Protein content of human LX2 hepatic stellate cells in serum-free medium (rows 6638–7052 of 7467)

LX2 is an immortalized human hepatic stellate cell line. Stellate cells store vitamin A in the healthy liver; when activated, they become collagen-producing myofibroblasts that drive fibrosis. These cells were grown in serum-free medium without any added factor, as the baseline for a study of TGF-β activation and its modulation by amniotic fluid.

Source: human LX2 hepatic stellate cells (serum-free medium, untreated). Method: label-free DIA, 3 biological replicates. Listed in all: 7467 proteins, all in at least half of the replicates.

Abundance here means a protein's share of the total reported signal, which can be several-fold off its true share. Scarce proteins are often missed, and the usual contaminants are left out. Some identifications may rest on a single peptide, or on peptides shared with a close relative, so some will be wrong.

• V-type proton ATPase subunit D (ATP6V1D) — 5 ppm
• Cytosolic endo-beta-N-acetylglucosaminidase (ENGASE) — 5 ppm
• Peroxisome assembly protein 26 (PEX26) — 5 ppm
• Asparagine synthetase domain-containing protein 1 (ASNSD1) — 5 ppm
• Ras and Rab interactor 3 (RIN3) — 5 ppm
• Periodic tryptophan protein 2 homolog (PWP2) — 4.9 ppm
• AP-4 complex accessory subunit RUSC1 (RUSC1) — 4.9 ppm
• Myb/SANT-like DNA-binding domain-containing protein 4 (MSANTD4) — 4.9 ppm
• Sterile alpha motif domain-containing protein 9-like (SAMD9L) — 4.9 ppm
• Protein HEXIM2 (HEXIM2) — 4.9 ppm
• Adenine nucleotide translocase lysine N-methyltransferase (ANTKMT) — 4.9 ppm
• Serine/threonine-protein kinase 17B (STK17B) — 4.9 ppm
• Protein FAM161A (FAM161A) — 4.9 ppm
• 1-aminocyclopropane-1-carboxylate synthase-like protein 1 (ACCS) — 4.9 ppm
• High affinity cAMP-specific and IBMX-insensitive 3',5'-cyclic phosphodiesterase 8A (PDE8A) — 4.9 ppm
• Ribonuclease T2 (RNASET2) — 4.9 ppm
• Protein SERAC1 (SERAC1) — 4.9 ppm
• U3 small nucleolar RNA-associated protein 25 homolog (UTP25) — 4.9 ppm
• PPP2R1A-PPP2R2A-interacting phosphatase regulator 1 (PABIR1) — 4.9 ppm
• 2-oxoglutarate and iron-dependent oxygenase domain-containing protein 2 (OGFOD2) — 4.9 ppm
• U3 small nucleolar RNA-associated protein 18 homolog (UTP18) — 4.9 ppm
• Serine/threonine-protein kinase D1 (PRKD1) — 4.8 ppm
• PAX-interacting protein 1 (PAXIP1) — 4.8 ppm
• NOP protein chaperone 1 (NOPCHAP1) — 4.8 ppm
• Sodium-coupled neutral amino acid transporter 4 (SLC38A4) — 4.8 ppm
• Gem-associated protein 8 (GEMIN8) — 4.8 ppm
• Lysine-specific demethylase 9 (RSBN1) — 4.8 ppm
• Rho guanine nucleotide exchange factor 5 (ARHGEF5) — 4.8 ppm
• Long-chain-fatty-acid--CoA ligase 5 (ACSL5) — 4.8 ppm
• snRNA-activating protein complex subunit 4 (SNAPC4) — 4.8 ppm
• Forkhead box protein E3 (FOXE3) — 4.8 ppm
• Phospholipase A and acyltransferase 3 (PLAAT3) — 4.8 ppm
• RING finger protein 24 (RNF24) — 4.8 ppm
• Serine/threonine-protein kinase LATS2 (LATS2) — 4.8 ppm
• SH2 domain-containing adapter protein B (SHB) — 4.8 ppm
• Scm-like with four MBT domains protein 1 (SFMBT1) — 4.8 ppm
• Retinoblastoma-like protein 2 (RBL2) — 4.8 ppm
• Grancalcin (GCA) — 4.8 ppm
• Inhibitor of nuclear factor kappa-B kinase subunit epsilon (IKBKE) — 4.8 ppm
• G patch domain-containing protein 1 (GPATCH1) — 4.8 ppm
• LHFPL tetraspan subfamily member 2 protein (LHFPL2) — 4.8 ppm
• DDB1- and CUL4-associated factor 15 (DCAF15) — 4.8 ppm
• Zinc finger protein 40 (HIVEP1) — 4.8 ppm
• Zinc finger protein 682 (ZNF682) — 4.8 ppm
• E3 ubiquitin-protein ligase NRDP1 (RNF41) — 4.8 ppm
• Inositol-trisphosphate 3-kinase B (ITPKB) — 4.8 ppm
• PAN2-PAN3 deadenylation complex catalytic subunit PAN2 (PAN2) — 4.8 ppm
• Solute carrier family 22 member 4 (SLC22A4) — 4.7 ppm
• Craniofacial development protein 1 (CFDP1) — 4.7 ppm
• Tumor necrosis factor receptor superfamily member 16 (NGFR) — 4.7 ppm
• rRNA methyltransferase 1, mitochondrial (MRM1) — 4.7 ppm
• TCF3 fusion partner (TFPT) — 4.7 ppm
• Tyrosine-protein phosphatase non-receptor type 13 (PTPN13) — 4.7 ppm
• Coiled-coil and C2 domain-containing protein 2A (CC2D2A) — 4.7 ppm
• Ankyrin repeat domain-containing protein 13D (ANKRD13D) — 4.7 ppm
• Thioredoxin domain-containing protein 11 (TXNDC11) — 4.7 ppm
• DNA oxidative demethylase ALKBH2 (ALKBH2) — 4.7 ppm
• DnaJ homolog subfamily C member 14 (DNAJC14) — 4.7 ppm
• Zinc finger E-box-binding homeobox 1 (ZEB1) — 4.7 ppm
• Rho GTPase-activating protein 19 (ARHGAP19) — 4.7 ppm
• Tudor domain-containing protein 3 (TDRD3) — 4.7 ppm
• Insulin-like growth factor-binding protein 4 (IGFBP4) — 4.7 ppm
• Splicing factor 3B subunit 5 (SF3B5) — 4.7 ppm
• Breast cancer type 2 susceptibility protein (BRCA2) — 4.7 ppm
• N-alpha-acetyltransferase 40 (NAA40) — 4.7 ppm
• Nuclear distribution protein nudE-like 1 (NDEL1) — 4.7 ppm
• Echinoderm microtubule-associated protein-like 2 (EML2) — 4.7 ppm
• Amine oxidase [flavin-containing] B (MAOB) — 4.7 ppm
• Protein PHTF2 (PHTF2) — 4.7 ppm
• Latent-transforming growth factor beta-binding protein 4 (LTBP4) — 4.7 ppm
• Protein FAM210B, mitochondrial (FAM210B) — 4.7 ppm
• THAP domain-containing protein 10 (THAP10) — 4.7 ppm
• ETS domain-containing protein Elk-1 (ELK1) — 4.7 ppm
• Uncharacterized protein C15orf39 (C15orf39) — 4.7 ppm
• Casein kinase I isoform gamma-1 (CSNK1G1) — 4.7 ppm
• DENN domain-containing protein 2B (DENND2B) — 4.7 ppm
• GATOR2 complex protein WDR59 (WDR59) — 4.6 ppm
• Pleckstrin homology-like domain family A member 3 (PHLDA3) — 4.6 ppm
• Complement C1r subcomponent-like protein (C1RL) — 4.6 ppm
• Vacuolar fusion protein MON1 homolog B (MON1B) — 4.6 ppm
• RING finger and SPRY domain-containing protein 1 (RSPRY1) — 4.6 ppm
• S100P-binding protein (S100PBP) — 4.6 ppm
• Lipopolysaccharide-induced tumor necrosis factor-alpha factor (LITAF) — 4.6 ppm
• Embigin (EMB) — 4.6 ppm
• Ubiquitin carboxyl-terminal hydrolase 30 (USP30) — 4.6 ppm
• Very-long-chain (3R)-3-hydroxyacyl-CoA dehydratase 1 (HACD1) — 4.6 ppm
• Homeobox protein GBX-2 (GBX2) — 4.6 ppm
• Immediate early response gene 5 protein (IER5) — 4.6 ppm
• Neuferricin (CYB5D2) — 4.6 ppm
• Centromere protein U (CENPU) — 4.6 ppm
• Pleckstrin homology domain-containing family H member 2 (PLEKHH2) — 4.6 ppm
• Collagen alpha-1(VII) chain (COL7A1) — 4.6 ppm
• KICSTOR complex protein SZT2 (SZT2) — 4.6 ppm
• Furin (FURIN) — 4.6 ppm
• Zinc finger protein GLI2 (GLI2) — 4.5 ppm
• Leucine zipper putative tumor suppressor 1 (LZTS1) — 4.5 ppm
• Polyribonucleotide 5'-hydroxyl-kinase Clp1 (CLP1) — 4.5 ppm
• Microtubule-associated tumor suppressor 1 (MTUS1) — 4.5 ppm
• TBC1 domain family member 12 (TBC1D12) — 4.5 ppm
• Lysine-specific demethylase 3A (KDM3A) — 4.5 ppm
• Ubiquitin-conjugating enzyme E2 B (UBE2B) — 4.5 ppm
• DNA excision repair protein ERCC-8 (ERCC8) — 4.5 ppm
• MAP/microtubule affinity-regulating kinase 4 (MARK4) — 4.5 ppm
• Ubiquitin domain-containing protein 1 (UBTD1) — 4.5 ppm
• Protein FAM204A (FAM204A) — 4.5 ppm
• MOB kinase activator 3A (MOB3A) — 4.5 ppm
• Coiled-coil domain-containing protein 14 (CCDC14) — 4.5 ppm
• Succinate dehydrogenase assembly factor 2, mitochondrial (SDHAF2) — 4.5 ppm
• Polycomb complex protein BMI-1 (BMI1) — 4.5 ppm
• Eukaryotic translation initiation factor 4E-binding protein 1 (EIF4EBP1) — 4.5 ppm
• Coiled-coil domain-containing protein R3HCC1L (R3HCC1L) — 4.5 ppm
• F-box only protein 31 (FBXO31) — 4.5 ppm
• Zinc finger protein 687 (ZNF687) — 4.5 ppm
• LIM domain-containing protein 2 (LIMD2) — 4.5 ppm
• Peptide chain release factor 1, mitochondrial (MTRF1) — 4.5 ppm
• cGMP-specific 3',5'-cyclic phosphodiesterase (PDE5A) — 4.5 ppm
• AKT-interacting protein (AKTIP) — 4.5 ppm
• Protocadherin-9 (PCDH9) — 4.5 ppm
• MAGUK p55 subfamily member 7 (MPP7) — 4.5 ppm
• Poly(A) polymerase gamma (PAPOLG) — 4.4 ppm
• EEF1A lysine methyltransferase 2 (EEF1AKMT2) — 4.4 ppm
• Glycerate kinase (GLYCTK) — 4.4 ppm
• Nucleoside diphosphate-linked moiety X motif 6 (NUDT6) — 4.4 ppm
• AN1-type zinc finger protein 1 (ZFAND1) — 4.4 ppm
• Protein FAM171A1 (FAM171A1) — 4.4 ppm
• UDP-GlcNAc:betaGal beta-1,3-N-acetylglucosaminyltransferase 9 (B3GNT9) — 4.4 ppm
• Tapasin-related protein (TAPBPL) — 4.4 ppm
• Tetraspanin-9 (TSPAN9) — 4.4 ppm
• D-aspartate oxidase (DDO) — 4.4 ppm
• Creatine kinase M-type (CKM) — 4.4 ppm
• Protein KTI12 homolog (KTI12) — 4.4 ppm
• Protein N-lysine methyltransferase METTL21D (VCPKMT) — 4.4 ppm
• Zinc finger protein 131 (ZNF131) — 4.4 ppm
• Angiogenic factor with G patch and FHA domains 1 (AGGF1) — 4.4 ppm
• Circadian locomoter output cycles protein kaput (CLOCK) — 4.4 ppm
• tRNA-dihydrouridine(16/17) synthase [NAD(P)(+)]-like (DUS1L) — 4.4 ppm
• Kelch repeat and BTB domain-containing protein 6 (KBTBD6) — 4.4 ppm
• Elongator complex protein 5 (ELP5) — 4.4 ppm
• Kinesin-like protein KIF21A (KIF21A) — 4.4 ppm
• Metallophosphoesterase 1 (MPPE1) — 4.4 ppm
• E3 ubiquitin-protein ligase RNFT1 (RNFT1) — 4.3 ppm
• CAP-Gly domain-containing linker protein 3 (CLIP3) — 4.3 ppm
• Kelch repeat and BTB domain-containing protein 2 (KBTBD2) — 4.3 ppm
• Transmembrane protein 106A (TMEM106A) — 4.3 ppm
• V-type proton ATPase subunit G 2 (ATP6V1G2) — 4.3 ppm
• HAUS augmin-like complex subunit 7 (HAUS7) — 4.3 ppm
• E3 SUMO-protein ligase NSE2 (NSMCE2) — 4.3 ppm
• U3 small nucleolar RNA-associated protein 4 homolog (UTP4) — 4.3 ppm
• A-kinase anchor protein 5 (AKAP5) — 4.3 ppm
• Integrin beta-like protein 1 (ITGBL1) — 4.3 ppm
• Beta-soluble NSF attachment protein (NAPB) — 4.3 ppm
• Small ribosomal subunit protein bS6m (MRPS6) — 4.3 ppm
• Major facilitator superfamily domain-containing protein 8 (MFSD8) — 4.3 ppm
• Eukaryotic translation initiation factor 2-alpha kinase 3 (EIF2AK3) — 4.3 ppm
• Nucleosome assembly protein 1-like 5 (NAP1L5) — 4.3 ppm
• Ras association domain-containing protein 3 (RASSF3) — 4.3 ppm
• E3 ubiquitin-protein ligase TRIM37 (TRIM37) — 4.3 ppm
• Vacuolar fusion protein MON1 homolog A (MON1A) — 4.3 ppm
• Intron Large complex component GCFC2 (GCFC2) — 4.3 ppm
• Glycerol-3-phosphate acyltransferase 1, mitochondrial (GPAM) — 4.3 ppm
• Zinc finger and BTB domain-containing protein 9 (ZBTB9) — 4.3 ppm
• RNA-binding protein MEX3B (MEX3B) — 4.2 ppm
• Huntingtin-interacting protein K (HYPK) — 4.2 ppm
• Microspherule protein 1 (MCRS1) — 4.2 ppm
• Palmitoyltransferase ZDHHC6 (ZDHHC6) — 4.2 ppm
• Protein MAK16 homolog (MAK16) — 4.2 ppm
• Large ribosomal subunit protein mL63 (MRPL57) — 4.2 ppm
• DNA topoisomerase 3-beta-1 (TOP3B) — 4.2 ppm
• Protein Wnt-5b (WNT5B) — 4.2 ppm
• Claudin domain-containing protein 1 (CLDND1) — 4.2 ppm
• Single-stranded DNA-binding protein 2 (SSBP2) — 4.2 ppm
• Sorting nexin-13 (SNX13) — 4.2 ppm
• HMG box-containing protein 1 (HBP1) — 4.2 ppm
• NGFI-A-binding protein 1 (NAB1) — 4.2 ppm
• Ubiquitin-like protein 7 (UBL7) — 4.2 ppm
• Colorectal mutant cancer protein (MCC) — 4.2 ppm
• DNA helicase MCM9 (MCM9) — 4.2 ppm
• WW domain binding protein VOPP1 (VOPP1) — 4.2 ppm
• Sodium/potassium/calcium exchanger 3 (SLC24A3) — 4.2 ppm
• Glycine amidinotransferase, mitochondrial (GATM) — 4.2 ppm
• Charged multivesicular body protein 1a (CHMP1A) — 4.2 ppm
• Methylmalonic aciduria type A protein, mitochondrial (MMAA) — 4.2 ppm
• Cell division cycle-associated protein 3 (CDCA3) — 4.2 ppm
• Mitogen-activated protein kinase 10 (MAPK10) — 4.2 ppm
• High mobility group nucleosome-binding domain-containing protein 5 (HMGN5) — 4.1 ppm
• Testis-specific Y-encoded-like protein 2 (TSPYL2) — 4.1 ppm
• Protein SREK1IP1 (SREK1IP1) — 4.1 ppm
• Phosphatidate phosphatase LPIN3 (LPIN3) — 4.1 ppm
• Dynein axonemal light chain 1 (DNAL1) — 4.1 ppm
• GPI ethanolamine phosphate transferase 3, catalytic subunit (PIGO) — 4.1 ppm
• Pyridine nucleotide-disulfide oxidoreductase domain-containing protein 1 (PYROXD1) — 4.1 ppm
• General transcription factor IIH subunit 3 (GTF2H3) — 4.1 ppm
• NUAK family SNF1-like kinase 1 (NUAK1) — 4.1 ppm
• Kidney mitochondrial carrier protein 1 (SLC25A30) — 4.1 ppm
• Serine/threonine-protein kinase Nek3 (NEK3) — 4.1 ppm
• Metallothionein-1E (MT1E) — 4.1 ppm
• Small ribosomal subunit protein bS21m (MRPS21) — 4.1 ppm
• H(+)/Cl(-) exchange transporter 3 (CLCN3) — 4.1 ppm
• Glycine dehydrogenase (decarboxylating), mitochondrial (GLDC) — 4.1 ppm
• Cytosolic Fe-S cluster assembly factor NUBP2 (NUBP2) — 4 ppm
• Ceramide kinase (CERK) — 4 ppm
• Interleukin-10 receptor subunit beta (IL10RB) — 4 ppm
• Centromere protein I (CENPI) — 4 ppm
• Nuclear envelope pore membrane protein POM 121 (POM121) — 4 ppm
• Gamma-interferon-inducible lysosomal thiol reductase (IFI30) — 4 ppm
• BCL2/adenovirus E1B 19 kDa protein-interacting protein 2 (BNIP2) — 4 ppm
• 1-phosphatidylinositol 4,5-bisphosphate phosphodiesterase gamma-2 (PLCG2) — 4 ppm
• 5'-AMP-activated protein kinase subunit beta-2 (PRKAB2) — 4 ppm
• Rho guanine nucleotide exchange factor 6 (ARHGEF6) — 4 ppm
• Protocadherin beta-11 (PCDHB11) — 4 ppm
• Collagen alpha-1(XVI) chain (COL16A1) — 4 ppm
• DCN1-like protein 2 (DCUN1D2) — 4 ppm
• Neuroepithelial cell-transforming gene 1 protein (NET1) — 4 ppm
• High affinity copper uptake protein 1 (SLC31A1) — 4 ppm
• Probable splicing factor YJU2B (YJU2B) — 4 ppm
• Scavenger receptor class A member 3 (SCARA3) — 4 ppm
• Tubulin epsilon and delta complex protein 1 (TEDC1) — 4 ppm
• Signal peptide peptidase-like 2A (SPPL2A) — 4 ppm
• Capping protein-inhibiting regulator of actin dynamics (CRACD) — 4 ppm
• Inhibitor of growth protein 1 (ING1) — 4 ppm
• Iron-sulfur cluster co-chaperone protein HscB (HSCB) — 4 ppm
• Cerebral cavernous malformations 2 protein (CCM2) — 4 ppm
• AN1-type zinc finger protein 6 (ZFAND6) — 4 ppm
• Coiled-coil domain-containing protein 186 (CCDC186) — 4 ppm
• Protein DGCR6 (DGCR6) — 4 ppm
• Kinetochore-associated protein NSL1 homolog (NSL1) — 3.9 ppm
• Peptidyl-prolyl cis-trans isomerase FKBP1B (FKBP1B) — 3.9 ppm
• Guanine nucleotide-binding protein G(I)/G(S)/G(O) subunit gamma-5 (GNG5) — 3.9 ppm
• Winged helix repair factor 1 (WHR1) — 3.9 ppm
• Protein Abitram (ABITRAM) — 3.9 ppm
• Zinc finger HIT domain-containing protein 3 (ZNHIT3) — 3.9 ppm
• Treslin (TICRR) — 3.9 ppm
• DDB1- and CUL4-associated factor 16 (DCAF16) — 3.9 ppm
• N6-Methyl-AMP deaminase (MAPDA) — 3.9 ppm
• Plasmanylethanolamine desaturase 1 (PEDS1) — 3.9 ppm
• Forkhead box protein P1 (FOXP1) — 3.9 ppm
• Protein TALPID3 (KIAA0586) — 3.9 ppm
• Cyclin-dependent kinase 4 inhibitor C (CDKN2C) — 3.9 ppm
• Progesterone-induced-blocking factor 1 (PIBF1) — 3.9 ppm
• Arginine/serine-rich protein PNISR (PNISR) — 3.9 ppm
• Protein WWC2 (WWC2) — 3.9 ppm
• Sigma non-opioid intracellular receptor 1 (SIGMAR1) — 3.9 ppm
• Fas-activated serine/threonine kinase (FASTK) — 3.9 ppm
• rRNA-processing protein FCF1 homolog (FCF1) — 3.9 ppm
• Zinc finger protein 787 (ZNF787) — 3.9 ppm
• Reticulon-4 receptor-like 2 (RTN4RL2) — 3.9 ppm
• EF-hand calcium-binding domain-containing protein 4B (CRACR2A) — 3.9 ppm
• ATP-dependent RNA helicase DDX19B (DDX19B) — 3.8 ppm
• Transforming growth factor beta receptor type 3 (TGFBR3) — 3.8 ppm
• Bifunctional peptidase and (3S)-lysyl hydroxylase JMJD7 (JMJD7) — 3.8 ppm
• Ly6/PLAUR domain-containing protein 6 (LYPD6) — 3.8 ppm
• Histone deacetylase complex subunit SAP18 (SAP18) — 3.8 ppm
• ORM1-like protein 3 (ORMDL3) — 3.8 ppm
• Tetratricopeptide repeat protein 13 (TTC13) — 3.8 ppm
• Metallothionein-1X (MT1X) — 3.8 ppm
• Structure-specific endonuclease subunit MUS81 (MUS81) — 3.8 ppm
• BEN domain-containing protein 3 (BEND3) — 3.8 ppm
• Receptor-interacting serine/threonine-protein kinase 2 (RIPK2) — 3.8 ppm
• Sulfate transporter (SLC26A2) — 3.8 ppm
• LIX1-like protein (LIX1L) — 3.8 ppm
• Nuclear factor 1 A-type (NFIA) — 3.8 ppm
• Hepatoma-derived growth factor-related protein 3 (HDGFL3) — 3.8 ppm
• Synaptotagmin-like protein 2 (SYTL2) — 3.8 ppm
• TATA-binding protein-associated factor 2N (TAF15) — 3.8 ppm
• Mannosyl-oligosaccharide 1,2-alpha-mannosidase IC (MAN1C1) — 3.8 ppm
• Protein chibby homolog 1 (CBY1) — 3.8 ppm
• Protein tyrosine phosphatase type IVA 1 (PTP4A1) — 3.8 ppm
• Zinc finger MYM-type protein 4 (ZMYM4) — 3.8 ppm
• Nectin-1 (NECTIN1) — 3.8 ppm
• Centriole and centriolar satellite protein OFD1 (OFD1) — 3.8 ppm
• Tumor necrosis factor ligand superfamily member 18 (TNFSF18) — 3.8 ppm
• SUN domain-containing protein 1 (SUN1) — 3.8 ppm
• Leptin receptor gene-related protein (LEPROT) — 3.8 ppm
• Group XIIA secretory phospholipase A2 (PLA2G12A) — 3.8 ppm
• Ribonuclease P protein subunit p14 (RPP14) — 3.7 ppm
• Folylpolyglutamate synthase, mitochondrial (FPGS) — 3.7 ppm
• Structure-specific endonuclease subunit EME1 (EME1) — 3.7 ppm
• Carboxypeptidase M (CPM) — 3.7 ppm
• Cryptochrome-1 (CRY1) — 3.7 ppm
• NEDD8-conjugating enzyme UBE2F (UBE2F) — 3.7 ppm
• BTB/POZ domain-containing protein 1 (BTBD1) — 3.7 ppm
• Zinc finger protein 358 (ZNF358) — 3.7 ppm
• TNF receptor-associated factor 1 (TRAF1) — 3.7 ppm
• Signal peptidase complex subunit 3 (SPCS3) — 3.7 ppm
• Zinc finger protein RFP (TRIM27) — 3.7 ppm
• Endosomal/lysosomal proton channel TMEM175 (TMEM175) — 3.7 ppm
• DNA polymerase eta (POLH) — 3.7 ppm
• Zinc finger and BTB domain-containing protein 40 (ZBTB40) — 3.7 ppm
• Tubulin polyglutamylase complex subunit 2 (TPGS2) — 3.7 ppm
• Glutathione peroxidase 7 (GPX7) — 3.7 ppm
• Protein C-ets-2 (ETS2) — 3.7 ppm
• Protein ARV1 (ARV1) — 3.6 ppm
• Protein sidekick-1 (SDK1) — 3.6 ppm
• CMP-N-acetylneuraminate-beta-galactosamide-alpha-2,3-sialyltransferase 1 (ST3GAL1) — 3.6 ppm
• RING finger and CHY zinc finger domain-containing protein 1 (RCHY1) — 3.6 ppm
• NHS-like protein 1 (NHSL1) — 3.6 ppm
• Inactive tyrosine-protein kinase PRAG1 (PRAG1) — 3.6 ppm
• Sharpin (SHARPIN) — 3.6 ppm
• Protein PET100 homolog, mitochondrial (PET100) — 3.6 ppm
• DNA-directed RNA polymerase III subunit RPC9 (CRCP) — 3.6 ppm
• Nocturnin (NOCT) — 3.6 ppm
• ATP-dependent DNA helicase DDX31 (DDX31) — 3.6 ppm
• RANBP2-like and GRIP domain-containing protein 8 (RGPD8) — 3.6 ppm
• DNA topoisomerase 2-beta (TOP2B) — 3.6 ppm
• rRNA methyltransferase 2, mitochondrial (MRM2) — 3.6 ppm
• SWI/SNF-related matrix-associated actin-dependent regulator of chromatin subfamily E member 1-related (HMG20B) — 3.6 ppm
• N-acetylglucosamine-1-phosphotransferase subunits alpha/beta (GNPTAB) — 3.6 ppm
• Krev interaction trapped protein 1 (KRIT1) — 3.6 ppm
• Pleckstrin homology domain-containing family A member 1 (PLEKHA1) — 3.6 ppm
• Neurobeachin-like protein 1 (NBEAL1) — 3.5 ppm
• Zinc finger CCCH domain-containing protein 8 (ZC3H8) — 3.5 ppm
• Ceramide synthase 1 (CERS1) — 3.5 ppm
• Kelch-like protein 22 (KLHL22) — 3.5 ppm
• Motile sperm domain-containing protein 3 (MOSPD3) — 3.5 ppm
• BAR/IMD domain-containing adapter protein 2-like 1 (BAIAP2L1) — 3.5 ppm
• Malonyl-CoA-acyl carrier protein transacylase, mitochondrial (MCAT) — 3.5 ppm
• Peroxiredoxin-like 2A (PRXL2A) — 3.5 ppm
• Protein unc-93 homolog B1 (UNC93B1) — 3.5 ppm
• Midkine (MDK) — 3.5 ppm
• Sialidase-3 (NEU3) — 3.5 ppm
• ERI1 exoribonuclease 3 (ERI3) — 3.5 ppm
• Zinc finger protein 22 (ZNF22) — 3.5 ppm
• Ceramide synthase 6 (CERS6) — 3.5 ppm
• ATP-dependent RNA helicase DHX33 (DHX33) — 3.5 ppm
• Proton-activated chloride channel (PACC1) — 3.5 ppm
• Ubiquitin-ribosomal protein eL40 fusion protein (UBA52) — 3.5 ppm
• Segment polarity protein dishevelled homolog DVL-1 (DVL1) — 3.5 ppm
• Thioredoxin domain-containing protein 16 (TXNDC16) — 3.5 ppm
• Proline-rich transmembrane protein 3 (PRRT3) — 3.4 ppm
• Transcription factor Gibbin (AHDC1) — 3.4 ppm
• 12S rRNA N(4)-cytidine methyltransferase METTL15 (METTL15) — 3.4 ppm
• Calcineurin-binding protein cabin-1 (CABIN1) — 3.4 ppm
• Kelch domain-containing protein 2 (KLHDC2) — 3.4 ppm
• CCR4-NOT transcription complex subunit 6-like (CNOT6L) — 3.4 ppm
• Mitoregulin (MTLN) — 3.4 ppm
• Zinc finger protein 507 (ZNF507) — 3.4 ppm
• Ubiquitin carboxyl-terminal hydrolase 22 (USP22) — 3.4 ppm
• Transcription termination factor 1 (TTF1) — 3.4 ppm
• DALR anticodon-binding domain-containing protein 3 (DALRD3) — 3.4 ppm
• Cyclin-dependent kinase inhibitor 2A (CDKN2A) — 3.4 ppm
• E3 ubiquitin-protein ligase Praja-1 (PJA1) — 3.4 ppm
• Centrosomal protein of 83 kDa (CEP83) — 3.4 ppm
• Ectonucleoside triphosphate diphosphohydrolase 4 (ENTPD4) — 3.4 ppm
• F-box/WD repeat-containing protein 8 (FBXW8) — 3.4 ppm
• Nuclear receptor coactivator 1 (NCOA1) — 3.4 ppm
• Sorting nexin-29 (SNX29) — 3.4 ppm
• Alpha-galactosidase A (GLA) — 3.3 ppm
• Biogenesis of lysosome-related organelles complex 1 subunit 3 (BLOC1S3) — 3.3 ppm
• Protrudin (ZFYVE27) — 3.3 ppm
• Spindle and centriole-associated protein 1 (SPICE1) — 3.3 ppm
• Large ribosomal subunit protein mL64 (GADD45GIP1) — 3.3 ppm
• Ewing's tumor-associated antigen 1 (ETAA1) — 3.3 ppm
• Serine/threonine-protein kinase Kist (UHMK1) — 3.3 ppm
• Delta(14)-sterol reductase TM7SF2 (TM7SF2) — 3.3 ppm
• Trimethylguanosine synthase (TGS1) — 3.3 ppm
• GTP-binding protein RAD (RRAD) — 3.3 ppm
• GRAM domain-containing protein 4 (GRAMD4) — 3.3 ppm
• Lipolysis-stimulated lipoprotein receptor (LSR) — 3.3 ppm
• AFG2-interacting ribosome maturation factor (AIRIM) — 3.3 ppm
• Phenazine biosynthesis-like domain-containing protein (PBLD) — 3.3 ppm
• Exostosin-like 2 (EXTL2) — 3.3 ppm
• Tafazzin (TAFAZZIN) — 3.2 ppm
• Protein LLP homolog (LLPH) — 3.2 ppm
• ATP-binding cassette sub-family B member 6 (ABCB6) — 3.2 ppm
• Small integral membrane protein 13 (SMIM13) — 3.2 ppm
• Tumor necrosis factor receptor superfamily member 10D (TNFRSF10D) — 3.2 ppm
• C1GALT1-specific chaperone 1 (C1GALT1C1) — 3.2 ppm
• Retinoic acid receptor alpha (RARA) — 3.2 ppm
• GTP-binding protein GEM (GEM) — 3.2 ppm
• Neuromodulin (GAP43) — 3.2 ppm
• Retinoic acid-induced protein 1 (RAI1) — 3.2 ppm
• Ubiquitin carboxyl-terminal hydrolase 37 (USP37) — 3.2 ppm
• Mammalian ependymin-related protein 1 (EPDR1) — 3.2 ppm
• Intraflagellar transport protein 25 homolog (IFT25) — 3.2 ppm
• Zinc finger C3H1 domain-containing protein (ZFC3H1) — 3.2 ppm
• Centrobin (CNTROB) — 3.2 ppm
• Uncharacterized protein C3orf38 (C3orf38) — 3.2 ppm
• Serine/threonine-protein kinase STK11 (STK11) — 3.2 ppm
• Purine nucleoside phosphorylase LACC1 (LACC1) — 3.2 ppm
• Beclin 1-associated autophagy-related key regulator (ATG14) — 3.2 ppm
• N-glycosylase/DNA lyase (OGG1) — 3.2 ppm
• Ubiquinone biosynthesis protein COQ9, mitochondrial (COQ9) — 3.1 ppm
• Beta-1,4 N-acetylgalactosaminyltransferase 1 (B4GALNT1) — 3.1 ppm
• Amphoterin-induced protein 2 (AMIGO2) — 3.1 ppm
• Protein ELYS (AHCTF1) — 3.1 ppm
• E3 ubiquitin-protein ligase RNF8 (RNF8) — 3.1 ppm
• Kelch-like protein 26 (KLHL26) — 3.1 ppm
• PABIR family member 2 (PABIR2) — 3.1 ppm
• Ornithine decarboxylase (ODC1) — 3.1 ppm
• Creatine kinase U-type, mitochondrial (CKMT1A) — 3.1 ppm
• p21-activated protein kinase-interacting protein 1 (PAK1IP1) — 3.1 ppm
• Cyclin-dependent kinase 2-interacting protein (CINP) — 3.1 ppm
• Coiled-coil domain-containing protein 80 (CCDC80) — 3.1 ppm
• Cysteine dioxygenase type 1 (CDO1) — 3.1 ppm
• Protocadherin gamma-A7 (PCDHGA7) — 3.1 ppm
• Protein arginine N-methyltransferase 6 (PRMT6) — 3.1 ppm
• NF-kappa-B inhibitor-interacting Ras-like protein 1 (NKIRAS1) — 3.1 ppm
• Zinc finger protein 746 (ZNF746) — 3.1 ppm
• DNA replication complex GINS protein PSF2 (GINS2) — 3.1 ppm
• G-protein-signaling modulator 2 (GPSM2) — 3.1 ppm
• Retinoid-binding protein 7 (RBP7) — 3.1 ppm
• F-box/LRR-repeat protein 12 (FBXL12) — 3.1 ppm
• Cardiolipin synthase (CMP-forming) (CRLS1) — 3.1 ppm
• Ubiquitin carboxyl-terminal hydrolase MINDY-2 (MINDY2) — 3.1 ppm
• FIGNL1-interacting regulator of recombination and mitosis (FIRRM) — 3.1 ppm
• Pro-neuregulin-1, membrane-bound isoform (NRG1) — 3 ppm
• Lysine-specific demethylase 6A (KDM6A) — 3 ppm
• Proline-serine-threonine phosphatase-interacting protein 2 (PSTPIP2) — 3 ppm
• LYR motif-containing protein 2 (LYRM2) — 3 ppm
• Myb-related protein B (MYBL2) — 3 ppm
• Peroxisomal membrane protein 4 (PXMP4) — 3 ppm
• Interleukin-32 (IL32) — 3 ppm
• TLE family member 5 (TLE5) — 3 ppm
• E3 ubiquitin-protein ligase RFWD3 (RFWD3) — 3 ppm
• Methionine-R-sulfoxide reductase B2, mitochondrial (MSRB2) — 3 ppm